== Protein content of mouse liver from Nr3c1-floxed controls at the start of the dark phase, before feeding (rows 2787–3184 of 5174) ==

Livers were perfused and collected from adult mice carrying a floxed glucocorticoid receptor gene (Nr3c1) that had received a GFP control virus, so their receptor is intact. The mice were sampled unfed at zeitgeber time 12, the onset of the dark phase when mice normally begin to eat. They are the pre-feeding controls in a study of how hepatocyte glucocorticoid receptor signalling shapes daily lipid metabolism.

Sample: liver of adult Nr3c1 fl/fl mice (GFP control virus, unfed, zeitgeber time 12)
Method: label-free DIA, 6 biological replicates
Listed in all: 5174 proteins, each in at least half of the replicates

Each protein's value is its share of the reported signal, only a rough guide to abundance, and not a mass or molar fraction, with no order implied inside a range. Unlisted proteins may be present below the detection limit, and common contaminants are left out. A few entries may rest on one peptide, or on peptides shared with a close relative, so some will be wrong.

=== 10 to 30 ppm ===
Aaas – Aladin [P58742]
Abcf2 – ATP-binding cassette sub-family F member 2 [Q99LE6]
Abcf3 – ATP-binding cassette sub-family F member 3 [Q8K268]
Abhd6 – Monoacylglycerol lipase ABHD6 [Q8R2Y0]
Acbd3 – Golgi resident protein GCP60 [Q8BMP6]
Acin1 – Apoptotic chromatin condensation inducer in the nucleus [Q9JIX8]
Acot4 – Peroxisomal succinyl-coenzyme A thioesterase [Q8BWN8]
Acsl3 – Fatty acid CoA ligase Acsl3 [Q9CZW4]
Add1 – Alpha-adducin [Q9QYC0]
Adprs – ADP-ribosylhydrolase ARH3 [Q8CG72]
Ahcyl1 – S-adenosylhomocysteine hydrolase-like protein 1 [Q80SW1]
Aifm3 – Apoptosis-inducing factor 3 [Q3TY86]
Akt1s1 – Proline-rich AKT1 substrate 1 [Q9D1F4]
Amdhd2 – N-acetylglucosamine-6-phosphate deacetylase [Q8JZV7]
Ap4e1 – AP-4 complex subunit epsilon-1 [Q80V94]
Apcs – Serum amyloid P-component [P12246]
Apoa4 – Apolipoprotein A-IV [P06728]
Apoc1 – Apolipoprotein C-I [P34928]
Apom – Apolipoprotein M [Q9Z1R3]
Araf – Serine/threonine-protein kinase A-Raf [P04627]
Arfgef2 – Brefeldin A-inhibited guanine nucleotide-exchange protein 2 [A2A5R2]
Arhgap17 – Rho GTPase-activating protein 17 [Q3UIA2]
Arhgef10l – Rho guanine nucleotide exchange factor 10-like protein [A2AWP8]
Arrb1 – Beta-arrestin-1 [Q8BWG8]
Asrgl1 – Isoaspartyl peptidase/L-asparaginase [Q8C0M9]
Atg16l1 – Autophagy-related protein 16-1 [Q8C0J2]
Atg2a – Autophagy-related protein 2 homolog A [Q6P4T0]
Atg4b – Cysteine protease ATG4B [Q8BGE6]
Atp2b1 – Plasma membrane calcium-transporting ATPase 1 [G5E829]
Atp6v1c1 – V-type proton ATPase subunit C 1 [Q9Z1G3]
Atp8b3 – Phospholipid-transporting ATPase IK [Q6UQ17]
Atrx – Transcriptional regulator ATRX [Q61687]
Banf1 – Barrier-to-autointegration factor [O54962]
Bccip – BRCA2 and CDKN1A-interacting protein [Q9CWI3]
Bdh2 – Dehydrogenase/reductase SDR family member 6 [Q8JZV9]
Bub3 – Mitotic checkpoint protein BUB3 [Q9WVA3]
Capn1 – Calpain-1 catalytic subunit [O35350]
Cask – Peripheral plasma membrane protein CASK [O70589]
Casp6 – Caspase-6 [O08738]
Cavin2 – Caveolae-associated protein 2 [Q63918]
Cbx3 – Chromobox protein homolog 3 [P23198]
Cd2ap – CD2-associated protein [Q9JLQ0]
Cd302 – CD302 antigen [Q9DCG2]
Cd82 – CD82 antigen [P40237]
Cdk6 – Cyclin-dependent kinase 6 [Q64261]
Cdkn1b – Cyclin-dependent kinase inhibitor 1B [P46414]
Cfb – Complement factor B [P04186]
Chil3 – Chitinase-like protein 3 [O35744]
Chmp1b2 – Charged multivesicular body protein 1B2 [Q9CQD4]
Chp1 – Calcineurin B homologous protein 1 [P61022]
Chtop – Chromatin target of PRMT1 protein [Q9CY57]
Clec2d – C-type lectin domain family 2 member D [Q91V08]
Cmc2 – COX assembly mitochondrial protein 2 homolog [Q8K199]
Cmtm6 – CKLF-like MARVEL transmembrane domain-containing protein 6 [Q9CZ69]
Cnp – 2',3'-cyclic-nucleotide 3'-phosphodiesterase [P16330]
Coa6 – Cytochrome c oxidase assembly factor 6 homolog [Q8BGD8]
Col3a1 – Collagen alpha-1(III) chain [P08121]
Commd2 – COMM domain-containing protein 2 [Q8BXC6]
Commd3 – COMM domain-containing protein 3 [Q63829]
Cops6 – COP9 signalosome complex subunit 6 [O88545]
Coq5 – 2-methoxy-6-polyprenyl-1,4-benzoquinol methylase, mitochondrial [Q9CXI0]
Cpsf1 – Cleavage and polyadenylation specificity factor subunit 1 [Q9EPU4]
Crip1 – Cysteine-rich protein 1 [P63254]
Cryzl1 – Quinone oxidoreductase-like protein 1 [Q921W4]
Csnk1a1 – Casein kinase I isoform alpha [Q8BK63]
Cst3 – Cystatin-C [P21460]
Cul2 – Cullin-2 [Q9D4H8]
Cul3 – Cullin-3 [Q9JLV5]
Cul4b – Cullin-4B [A2A432]
Cyrib – CYFIP-related Rac1 interactor B [Q921M7]
Dag1 – Dystroglycan 1 [Q62165]
Dctn1 – Dynactin subunit 1 [O08788]
Dctn3 – Dynactin subunit 3 [Q9Z0Y1]
Ddah2 – Putative hydrolase DDAH2 [Q99LD8]
Ddx3y – ATP-dependent RNA helicase DDX3Y [Q62095]
Ddx41 – Probable ATP-dependent RNA helicase DDX41 [Q91VN6]
Dek – Protein DEK [Q7TNV0]
Dgat1 – Diacylglycerol O-acyltransferase 1 [Q9Z2A7]
Dguok – Deoxyguanosine kinase, mitochondrial [Q9QX60]
Dhodh – Dihydroorotate dehydrogenase (quinone), mitochondrial [O35435]
Dhrs3 – Short-chain dehydrogenase/reductase 3 [O88876]
Dio1 – Type I iodothyronine deiodinase [Q61153]
Dip2b – Disco-interacting protein 2 homolog B [Q3UH60]
Dock2 – Dedicator of cytokinesis protein 2 [Q8C3J5]
Dpysl3 – Dihydropyrimidinase-related protein 3 [Q62188]
Ecm1 – Extracellular matrix protein 1 [Q61508]
Ecsit – Evolutionarily conserved signaling intermediate in Toll pathway, mitochondrial [Q9QZH6]
Edc4 – Enhancer of mRNA-decapping protein 4 [Q3UJB9]
Efl1 – Elongation factor-like GTPase 1 [Q8C0D5]
Ehd4 – EH domain-containing protein 4 [Q9EQP2]
Eif1a – Eukaryotic translation initiation factor 1A [Q60872]
Eif2b5 – Translation initiation factor eIF2B subunit epsilon [Q8CHW4]
Eif4ebp1 – Eukaryotic translation initiation factor 4E-binding protein 1 [Q60876]
Elmod2 – ELMO domain-containing protein 2 [Q8BGF6]
Emc10 – ER membrane protein complex subunit 10 [Q3TAS6]
Emc8 – ER membrane protein complex subunit 8 [O70378]
Epn1 – Epsin-1 [Q80VP1]
Eps15 – Epidermal growth factor receptor substrate 15 [P42567]
Erlin2 – Erlin-2 [Q8BFZ9]
Ermp1 – Endoplasmic reticulum metallopeptidase 1 [Q3UVK0]
Esyt1 – Extended synaptotagmin-1 [Q3U7R1]
F11 – Coagulation factor XI [Q91Y47]
Fadd – FAS-associated death domain protein [Q61160]
Fam98a – Protein FAM98A [Q3TJZ6]
Fam98b – Protein FAM98B [Q80VD1]
Fbxo3 – F-box only protein 3 [Q9DC63]
Fbxo6 – F-box only protein 6 [Q9QZN4]
Fdx2 – Ferredoxin-2, mitochondrial [Q9CPW2]
Fgl1 – Fibrinogen-like protein 1 [Q71KU9]
Fhit – Bis(5'-adenosyl)-triphosphatase [O89106]
Fmo2 – Dimethylaniline monooxygenase [N-oxide-forming] 2 [Q8K2I3]
Fn3krp – Ketosamine-3-kinase [Q8K274]
FRRS1 – Ferric-chelate reductase 1 [Q8K385]
Fxn – Frataxin, mitochondrial [O35943]
Gabarapl2 – Gamma-aminobutyric acid receptor-associated protein-like 2 [P60521]
Galns – N-acetylgalactosamine-6-sulfatase [Q571E4]
Gapvd1 – GTPase-activating protein and VPS9 domain-containing protein 1 [Q6PAR5]
Gcc2 – GRIP and coiled-coil domain-containing protein 2 [Q8CHG3]
Gfm2 – Ribosome-releasing factor 2, mitochondrial [Q8R2Q4]
Gfpt1 – Glutamine--fructose-6-phosphate aminotransferase [isomerizing] 1 [P47856]
Ggct – Gamma-glutamylcyclotransferase [Q9D7X8]
Gjb2 – Gap junction beta-2 protein [Q00977]
Glg1 – Golgi apparatus protein 1 [Q61543]
Gnl1 – Guanine nucleotide-binding protein-like 1 [P36916]
Golph3 – Golgi phosphoprotein 3 [Q9CRA5]
Grsf1 – G-rich sequence factor 1 [Q8C5Q4]
Grwd1 – Glutamate-rich WD repeat-containing protein 1 [Q810D6]
Gstm5 – Glutathione S-transferase Mu 5 [P48774]
Gtpbp1 – GTP-binding protein 1 [O08582]
Guf1 – Translation factor Guf1, mitochondrial [Q8C3X4]
Gys1 – Glycogen [starch] synthase, muscle [Q9Z1E4]
Hbs1l – HBS1-like protein [Q69ZS7]
Hcfc1 – Host cell factor 1 [Q61191]
Hectd3 – E3 ubiquitin-protein ligase HECTD3 [Q3U487]
Helz2 – 3'-5' exoribonuclease HELZ2 [E9QAM5]
Herc4 – Probable E3 ubiquitin-protein ligase HERC4 [Q6PAV2]
Herpud1 – Homocysteine-responsive endoplasmic reticulum-resident ubiquitin-like domain member 1 protein [Q9JJK5]
Hlcs – Biotin--protein ligase [Q920N2]
Hnrnpa1 – Heterogeneous nuclear ribonucleoprotein A1 [P49312]
Hp1bp3 – Heterochromatin protein 1-binding protein 3 [Q3TEA8]
Hspa4l – Heat shock 70 kDa protein 4L [P48722]
Hspbp1 – Hsp70-binding protein 1 [Q99P31]
Hyal2 – Hyaluronidase-2 [O35632]
Ifi204 – Interferon-activable protein 204 [P0DOV2]
Igbp1 – Immunoglobulin-binding protein 1 [Q61249]
Ighg/Ighg2a – Ig gamma-2A chain C region, A allele [P01863]
Ilf3 – Interleukin enhancer-binding factor 3 [Q9Z1X4]
Inpp1 – Inositol polyphosphate 1-phosphatase [P49442]
Itga1 – Integrin alpha-1 [Q3V3R4]
Itga5 – Integrin alpha-5 [P11688]
Itgal – Integrin alpha-L [P24063]
Itih2 – Inter-alpha-trypsin inhibitor heavy chain H2 [Q61703]
Itih4 – Inter alpha-trypsin inhibitor, heavy chain 4 [A6X935]
Itsn1 – Intersectin-1 [Q9Z0R4]
Jagn1 – Protein jagunal homolog 1 [Q5XKN4]
Kif1b – Kinesin-like protein KIF1B [Q60575]
Kif21a – Kinesin-like protein KIF21A [Q9QXL2]
Klkb1 – Plasma kallikrein [P26262]
Kpna1 – Importin subunit alpha-5 [Q60960]
Kpna6 – Importin subunit alpha-7 [O35345]
Kras – GTPase KRas [P32883]
Kri1 – Protein KRI1 homolog [Q8VDQ9]
Krt19 – Keratin, type I cytoskeletal 19 [P19001]
Krt7 – Keratin, type II cytoskeletal 7 [Q9DCV7]
Lamtor4 – Ragulator complex protein LAMTOR4 [Q8CF66]
Larp4b – La-related protein 4B [Q6A0A2]
Lbr – Delta(14)-sterol reductase LBR [Q3U9G9]
Lcat – Phosphatidylcholine-sterol acyltransferase [P16301]
Ldlr – Low-density lipoprotein receptor [P35951]
Letmd1 – LETM1 domain-containing protein 1 [Q924L1]
Lin7c – Protein lin-7 homolog C [O88952]
Lipt1 – Lipoyl amidotransferase LIPT1, mitochondrial [Q8VCM4]
Lipt2 – Octanoyl-[acyl-carrier-protein]:protein N-octanoyltransferase LIPT2, mitochondrial [Q9D009]
Lpgat1 – Acyl-CoA:lysophosphatidylglycerol acyltransferase 1 [Q91YX5]
Lrrc57 – Leucine-rich repeat-containing protein 57 [Q9D1G5]
Lyve1 – Lymphatic vessel endothelial hyaluronic acid receptor 1 [Q8BHC0]
Lyz2 – Lysozyme C-2 [P08905]
Magi1 – Membrane-associated guanylate kinase, WW and PDZ domain-containing protein 1 [Q6RHR9]
Manba – Beta-mannosidase [Q8K2I4]
Map2k3 – Dual specificity mitogen-activated protein kinase kinase 3 [O09110]
Map2k4 – Dual specificity mitogen-activated protein kinase kinase 4 [P47809]
Map2k6 – Dual specificity mitogen-activated protein kinase kinase 6 [P70236]
Marchf5 – E3 ubiquitin-protein ligase MARCHF5 [Q3KNM2]
Marcksl1 – MARCKS-related protein [P28667]
Mboat7 – Membrane-bound acylglycerophosphatidylinositol O-acyltransferase MBOAT7 [Q8CHK3]
Mdp1 – Magnesium-dependent phosphatase 1 [Q9D967]
Med12 – Mediator of RNA polymerase II transcription subunit 12 [A2AGH6]
Mff – Mitochondrial fission factor [Q6PCP5]
Mfn2 – Mitofusin-2 [Q80U63]
Micos10 – MICOS complex subunit Mic10 [Q7TNS2]
Mien1 – Migration and invasion enhancer 1 [Q9CQ86]
Mindy3 – Ubiquitin carboxyl-terminal hydrolase MINDY-3 [Q9CV28]
Mob4 – MOB-like protein phocein [Q6PEB6]
Mospd2 – Motile sperm domain-containing protein 2 [Q9CWP6]
Mrpl10 – Large ribosomal subunit protein uL10m [Q3TBW2]
Mrpl13 – Large ribosomal subunit protein uL13m [Q9D1P0]
Mrpl27 – Large ribosomal subunit protein bL27m [Q99N92]
Mrpl41 – Large ribosomal subunit protein mL41 [Q9CQN7]
Mrpl45 – Large ribosomal subunit protein mL45 [Q9D0Q7]
Mrpl48 – Large ribosomal subunit protein mL48 [Q8JZS9]
Mrpl51 – Large ribosomal subunit protein mL51 [Q9CPY1]
Mrpl55 – Large ribosomal subunit protein mL55 [Q9CZ83]
Mrps18b – Small ribosomal subunit protein mS40 [Q99N84]
Mrps25 – Small ribosomal subunit protein mS25 [Q9D125]
Msi2 – RNA-binding protein Musashi homolog 2 [Q920Q6]
Mtpn – Myotrophin [P62774]
Mtr – Methionine synthase [A6H5Y3]
Mtres1 – Mitochondrial transcription rescue factor 1 [Q9CQF4]
Myadm – Myeloid-associated differentiation marker [O35682]
Mycbp – c-Myc-binding protein [Q9EQS3]
Myh11 – Myosin-11 [O08638]
Nadsyn1 – Glutamine-dependent NAD(+) synthetase [Q711T7]
Nat8 – N-acetyltransferase 8 [Q9JIY7]
Ncstn – Nicastrin [P57716]
Ndrg1 – Protein NDRG1 [Q62433]
Ndrg3 – Protein NDRG3 [Q9QYF9]
Ndufaf1 – Complex I intermediate-associated protein 30, mitochondrial [Q9CWX2]
Ndufaf3 – NADH dehydrogenase [ubiquinone] 1 alpha subcomplex assembly factor 3 [Q9JKL4]
Nedd4l – E3 ubiquitin-protein ligase NEDD4-like [Q8CFI0]
Ngly1 – Peptide-N(4)-(N-acetyl-beta-glucosaminyl)asparagine amidase [Q9JI78]
Nhlrc2 – NHL repeat-containing protein 2 [Q8BZW8]
Nlrx1 – NLR family member X1 [Q3TL44]
Nolc1 – Nucleolar and coiled-body phosphoprotein 1 [E9Q5C9]
Nop10 – H/ACA ribonucleoprotein complex subunit 3 [Q9CQS2]
Nr3c1 – Glucocorticoid receptor [P06537]
Nt5c3a – Cytosolic 5'-nucleotidase 3A [Q9D020]
Nubp1 – Cytosolic Fe-S cluster assembly factor NUBP1 [Q9R060]
Nubp2 – Cytosolic Fe-S cluster assembly factor NUBP2 [Q9R061]
Nudt14 – Uridine diphosphate glucose pyrophosphatase NUDT14 [Q9D142]
Nudt4 – Diphosphoinositol polyphosphate phosphohydrolase 2 [Q8R2U6]
Numb – Protein numb homolog [Q9QZS3]
Nup210 – Nuclear pore membrane glycoprotein 210 [Q9QY81]
Nup50 – Nuclear pore complex protein Nup50 [Q9JIH2]
Nup93 – Nuclear pore complex protein Nup93 [Q8BJ71]
Oasl1 – 2'-5'-oligoadenylate synthase-like protein 1 [Q8VI94]
Ogfr – Opioid growth factor receptor [Q99PG2]
Os9 – Protein OS-9 [Q8K2C7]
Osbpl9 – Oxysterol-binding protein-related protein 9 [A2A8Z1]
Osgep – tRNA N6-adenosine threonylcarbamoyltransferase [Q8BWU5]
Otulin – Ubiquitin thioesterase otulin [Q3UCV8]
P01638 – Ig kappa chain V-V region L6
Pafah1b3 – Platelet-activating factor acetylhydrolase IB subunit alpha1 [Q61205]
Palld – Palladin [Q9ET54]
Parl – Presenilin-associated rhomboid-like protein, mitochondrial [Q5XJY4]
Parp14 – Protein mono-ADP-ribosyltransferase PARP14 [Q2EMV9]
Pcmt1 – Protein-L-isoaspartate(D-aspartate) O-methyltransferase [P23506]
Pdcd10 – Programmed cell death protein 10 [Q8VE70]
Pex6 – Peroxisomal ATPase PEX6 [Q99LC9]
Pex7 – Peroxisomal targeting signal 2 receptor [P97865]
Pfas – Phosphoribosylformylglycinamidine synthase [Q5SUR0]
Pfdn1 – Prefoldin subunit 1 [Q9CWM4]
Pgam5 – Serine/threonine-protein phosphatase PGAM5, mitochondrial [Q8BX10]
Pgghg – Protein-glucosylgalactosylhydroxylysine glucosidase [Q8BP56]
Pgm2 – Phosphopentomutase [Q7TSV4]
Phka2 – Phosphorylase b kinase regulatory subunit alpha, liver isoform [Q8BWJ3]
Phlda1 – Pleckstrin homology-like domain family A member 1 [Q62392]
Pik3ap1 – Phosphoinositide 3-kinase adapter protein 1 [Q9EQ32]
Pitpna – Phosphatidylinositol transfer protein alpha isoform [P53810]
Pla2g12b – Group XIIB secretory phospholipase A2-like protein [Q99P27]
Plcg1 – 1-phosphatidylinositol 4,5-bisphosphate phosphodiesterase gamma-1 [Q62077]
Pld4 – 5'-3' exonuclease PLD4 [Q8BG07]
Plekhf1 – Pleckstrin homology domain-containing family F member 1 [Q3TB82]
Plscr1 – Phospholipid scramblase 1 [Q9JJ00]
Polr2c – DNA-directed RNA polymerase II subunit RPB3 [P97760]
Ppig – Peptidyl-prolyl cis-trans isomerase G [A2AR02]
Ppp1cc – Serine/threonine-protein phosphatase PP1-gamma catalytic subunit [P63087]
Ppp1r13b – Apoptosis-stimulating of p53 protein 1 [Q62415]
Ppp2r5a – Serine/threonine-protein phosphatase 2A 56 kDa regulatory subunit alpha isoform [Q6PD03]
Ppp4c – Serine/threonine-protein phosphatase 4 catalytic subunit [P97470]
Ppp5c – Serine/threonine-protein phosphatase 5 [Q60676]
Ppp6r3 – Serine/threonine-protein phosphatase 6 regulatory subunit 3 [Q922D4]
Prcp – Lysosomal Pro-X carboxypeptidase [Q7TMR0]
Prkar1a – cAMP-dependent protein kinase type I-alpha regulatory subunit [Q9DBC7]
Proz – Vitamin K-dependent protein Z [Q9CQW3]
Prpf6 – Pre-mRNA-processing factor 6 [Q91YR7]
Pten – Phosphatidylinositol 3,4,5-trisphosphate 3-phosphatase and dual-specificity protein phosphatase PTEN [O08586]
Q8R3Y5 – Uncharacterized protein C19orf47 homolog
Q9CRC3 – UPF0235 protein C15orf40 homolog
Rab32 – Ras-related protein Rab-32 [Q9CZE3]
Rabac1 – Prenylated Rab acceptor protein 1 [Q9Z0S9]
Rabggtb – Geranylgeranyl transferase type-2 subunit beta [P53612]
Rala – Ras-related protein Ral-A [P63321]
Ranbp3 – Ran-binding protein 3 [Q9CT10]
Rars2 – Probable arginine--tRNA ligase, mitochondrial [Q3U186]
Rbm25 – RNA-binding protein 25 [B2RY56]
Rcc2 – Protein RCC2 [Q8BK67]
Rdh13 – Retinol dehydrogenase 13 [Q8CEE7]
Rdh14 – Retinol dehydrogenase 14 [Q9ERI6]
Reep5 – Receptor expression-enhancing protein 5 [Q60870]
Rela – Transcription factor p65 [Q04207]
Rmnd1 – Required for meiotic nuclear division protein 1 homolog [Q8CI78]
Rnf114 – E3 ubiquitin-protein ligase RNF114 [Q9ET26]
Rnmt – mRNA cap guanine-N(7) methyltransferase [Q9D0L8]
Rpl22l1 – Ribosomal protein eL22-like 1 [Q9D7S7]
Rpl37 – Large ribosomal subunit protein eL37 [Q9D823]
Rprd1b – Regulation of nuclear pre-mRNA domain-containing protein 1B [Q9CSU0]
Rraga – Ras-related GTP-binding protein A [Q80X95]
S100a10 – Protein S100-A10 [P08207]
S100a8 – Protein S100-A8 [P27005]
Sae1 – SUMO-activating enzyme subunit 1 [Q9R1T2]
Safb – Scaffold attachment factor B1 [D3YXK2]
Sap130 – Histone deacetylase complex subunit SAP130 [Q8BIH0]
Sbf1 – Myotubularin-related protein 5 [Q6ZPE2]
Scaf8 – SR-related and CTD-associated factor 8 [Q6DID3]
Sdcbp – Syntenin-1 [O08992]
Sdr39u1 – Epimerase family protein SDR39U1 [Q5M8N4]
Septin10 – Septin-10 [Q8C650]
Septin4 – Septin-4 [P28661]
Serhl – Serine hydrolase-like protein [Q9EPB5]
Serpind1 – Heparin cofactor 2 [P49182]
Sf1 – Splicing factor 1 [Q64213]
Sf3b4 – Splicing factor 3B subunit 4 [Q8QZY9]
Sh3bgrl2 – SH3 domain-binding glutamic acid-rich-like protein 2 [Q8BG73]
Sh3gl1 – Endophilin-A2 [Q62419]
Sh3pxd2a – SH3 and PX domain-containing protein 2A [O89032]
Slc12a2 – Solute carrier family 12 member 2 [P55012]
Slc16a10 – Monocarboxylate transporter 10 [Q3U9N9]
Slc25a23 – Mitochondrial adenyl nucleotide antiporter SLC25A23 [Q6GQS1]
Slc25a25 – Mitochondrial adenyl nucleotide antiporter SLC25A25 [A2ASZ8]
Slc30a7 – Zinc transporter 7 [Q9JKN1]
Slc33a1 – Acetyl-coenzyme A transporter 1 [Q99J27]
Slco2b1 – Solute carrier organic anion transporter family member 2B1 [Q8BXB6]
Slmap – Sarcolemmal membrane-associated protein [Q3URD3]
Smap1 – Stromal membrane-associated protein 1 [Q91VZ6]
Snta1 – Alpha-1-syntrophin [Q61234]
Snx17 – Sorting nexin-17 [Q8BVL3]
Sqle – Squalene monooxygenase [P52019]
Sra1 – Steroid receptor RNA activator 1 [Q80VJ2]
Srbd1 – S1 RNA-binding domain-containing protein 1 [Q497V5]
Srp19 – Signal recognition particle 19 kDa protein [Q9D7A6]
Srrm1 – Serine/arginine repetitive matrix protein 1 [Q52KI8]
Srsf10 – Serine/arginine-rich splicing factor 10 [Q9R0U0]
Srsf5 – Serine/arginine-rich splicing factor 5 [O35326]
Stat5a – Signal transducer and activator of transcription 5A [P42230]
Stk4 – Serine/threonine-protein kinase 4 [Q9JI11]
Stub1 – E3 ubiquitin-protein ligase CHIP [Q9WUD1]
Stxbp3 – Syntaxin-binding protein 3 [Q60770]
Stxbp5 – Syntaxin-binding protein 5 [Q8K400]
Sugt1 – Protein SGT1 homolog [Q9CX34]
Sumo1 – Small ubiquitin-related modifier 1 [P63166]
Susd2 – Sushi domain-containing protein 2 [Q9DBX3]
Syap1 – Synapse-associated protein 1 [Q9D5V6]
Syvn1 – E3 ubiquitin-protein ligase synoviolin [Q9DBY1]
Tap1 – Antigen peptide transporter 1 [P21958]
Tasor2 – Protein TASOR 2 [Q5DTT3]
Tatdn1 – Deoxyribonuclease TATDN1 [Q6P8M1]
Tax1bp3 – Tax1-binding protein 3 [Q9DBG9]
Tbcc – Tubulin-specific chaperone C [Q8VCN9]
Tcea3 – Transcription elongation factor A protein 3 [P23881]
Tefm – Transcription elongation factor, mitochondrial [Q5SSK3]
Timmdc1 – Complex I assembly factor TIMMDC1, mitochondrial [Q8BUY5]
Tiprl – TIP41-like protein [Q8BH58]
Tk2 – Thymidine kinase 2, mitochondrial [Q9R088]
Tlcd2 – TLC domain-containing protein 2 [Q8VC26]
Tmem120a – Transmembrane protein 120A [Q8C1E7]
Tmem43 – Transmembrane protein 43 [Q9DBS1]
Tmlhe – Trimethyllysine dioxygenase, mitochondrial [Q91ZE0]
Tmtc3 – Protein O-mannosyl-transferase TMTC3 [Q8BRH0]
Tnni2 – Troponin I, fast skeletal muscle [P13412]
Top2b – DNA topoisomerase 2-beta [Q64511]
Tor1a – Torsin-1A [Q9ER39]
Tor1aip1 – Torsin-1A-interacting protein 1 [Q921T2]
Tpm1 – Tropomyosin alpha-1 chain [P58771]
Tpm2 – Tropomyosin beta chain [P58774]
Tprkb – EKC/KEOPS complex subunit Tprkb [Q8QZZ7]
Trappc1 – Trafficking protein particle complex subunit 1 [Q5NCF2]
Trappc11 – Trafficking protein particle complex subunit 11 [B2RXC1]
Trappc4 – Trafficking protein particle complex subunit 4 [Q9ES56]
Trim14 – Tripartite motif-containing protein 14 [Q8BVW3]
Trmt10c – tRNA methyltransferase 10 homolog C [Q3UFY8]
Tsg101 – Tumor susceptibility gene 101 protein [Q61187]
Tysnd1 – Peroxisomal leader peptide-processing protease [Q9DBA6]
Uap1 – UDP-N-acetylhexosamine pyrophosphorylase [Q91YN5]
Uba3 – NEDD8-activating enzyme E1 catalytic subunit [Q8C878]
Ube2g2 – Ubiquitin-conjugating enzyme E2 G2 [P60605]
Ube2v1 – Ubiquitin-conjugating enzyme E2 variant 1 [Q9CZY3]
Ube3a – Ubiquitin-protein ligase E3A [O08759]
Ube4a – Ubiquitin conjugation factor E4 A [E9Q735]
Uros – Uroporphyrinogen-III synthase [P51163]
Usp39 – Ubiquitin carboxyl-terminal hydrolase 39 [Q3TIX9]
Vac14 – Protein VAC14 homolog [Q80WQ2]
Vamp2 – Vesicle-associated membrane protein 2 [P63044]
Vps13c – Intermembrane lipid transfer protein VPS13C [Q8BX70]
Wasf2 – Actin-binding protein WASF2 [Q8BH43]
Washc1 – WASH complex subunit 1 [Q8VDD8]
Washc3 – WASH complex subunit 3 [Q9CR27]
Wdr41 – WD repeat-containing protein 41 [Q3UDP0]
Wipi2 – WD repeat domain phosphoinositide-interacting protein 2 [Q80W47]
Xpo4 – Exportin-4 [Q9ESJ0]
Xpo5 – Exportin-5 [Q924C1]
Xrcc6 – X-ray repair cross-complementing protein 6 [P23475]
Xrn1 – 5'-3' exoribonuclease 1 [P97789]
Yap1 – Transcriptional coactivator YAP1 [P46938]
Ylpm1 – YLP motif-containing protein 1 [Q9R0I7]
Zer1 – Protein zer-1 homolog [Q80ZJ6]
Zfand6 – AN1-type zinc finger protein 6 [Q9DCH6]
Zfyve21 – Zinc finger FYVE domain-containing protein 21 [Q8VCM3]
Znf207 – BUB3-interacting and GLEBS motif-containing protein ZNF207 [Q9JMD0]